Title: Homo sapiens Protocadherin beta-5 (PCDHB5)

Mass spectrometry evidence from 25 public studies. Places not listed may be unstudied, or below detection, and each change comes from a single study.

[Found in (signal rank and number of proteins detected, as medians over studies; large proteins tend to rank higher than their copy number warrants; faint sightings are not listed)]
urine [no. 1200 of 2000 (1 study)]
hESC-derived organoids [no. 3100 of 7200 (1 study)]
iPSC-derived dopaminergic neurons [no. 4200 of 8800 (1 study)]
TT cells [no. 4800 of 8100 (1 study)]
pancreas [no. 4200 of 6200 (1 study)]
induced pluripotent stem cells [no. 5100 of 7800 (1 study)]
HAP1 cells [no. 4900 of 7100 (1 study)]
iPSC-derived cardiomyocytes [no. 6200 of 11000 (1 study)]
medulloblastoma [no. 5400 of 8200 (1 study)]
medulloblastoma tumor [no. 5400 of 8300 (1 study)]
U2OS cells [no. 5700 of 9000 (2 studies, 5500 to 5900)]
Huh7 cells [no. 6600 of 9800 (3 studies, 4900 to 7100)]
prostate cancer cells [no. 6600 of 9600 (1 study)]
HCT116 cells [no. 7500 of 11000 (1 study)]

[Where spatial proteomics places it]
plasma membrane [iNeurons]

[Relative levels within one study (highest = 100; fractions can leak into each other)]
soft tissue cancer cell lines 100, autonomic ganglia cancer cell lines 45, thyroid cancer cells 22, biliary tract cancer cell lines 20

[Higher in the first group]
chloroquine vs untreated [human Hap1 cells]: 8.7x (n=2)
chloroquine vs untreated, both DDI2 knockout [human Hap1 cells]: 4x (n=2)
10 mM FAC vs untreated [human Huh7 hepatoma cells]: 2.4x (n=4)
1 mM FAC with copper vs untreated [human Huh7 hepatoma cells]: 1.7x (n=4)
10 mM FAC with copper vs untreated [human Huh7 hepatoma cells]: 2x (n=4)
day 7 of neuronal differentiation vs undifferentiated iPSCs [human KOLF2.1J iPSCs differentiated into neurons in culture]: 2x (n=5)
day 14 of neuronal differentiation vs undifferentiated iPSCs [human KOLF2.1J iPSCs differentiated into neurons in culture]: 2x (n=5)
day 21 of neuronal differentiation vs undifferentiated iPSCs [human KOLF2.1J iPSCs differentiated into neurons in culture]: 1.7x (n=5)
tRNALeu(TAA) transfection vs no tRNA, both with 100 nM camptothecin [human TOV-112D ovarian cancer cells treated with transfection reagent]: 1.7x (n=3)

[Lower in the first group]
Torin2 (24 h) vs DMSO [human HMC3 microglial cells]: 2.3x (n=3)
induced hepatocytes vs iPSCs, both control [induced hepatocytes differentiated from human iPSCs in culture vs human induced pluripotent stem cells]: quantified only in iPSC control (n=5)
compound T (48 h) vs DMSO [human LNCaP cells]: 1.8x (n=3)

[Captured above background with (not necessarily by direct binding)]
wild-type envelope pull-down vs control pull-down [anti-FLAG pull-downs from human Huh7 cells expressing FLAG-tagged dengue virus envelope protein]: quantified only in Huh7 WT E (n=3)
E273T envelope pull-down vs control pull-down [anti-FLAG pull-downs from human Huh7 cells expressing FLAG-tagged dengue virus envelope protein]: quantified only in Huh7 E273T (n=3)

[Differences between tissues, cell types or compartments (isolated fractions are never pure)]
late vs early endosomes, infected without amphotericin B [Homo sapiens A549 cells]: 2.3x lower (n=3)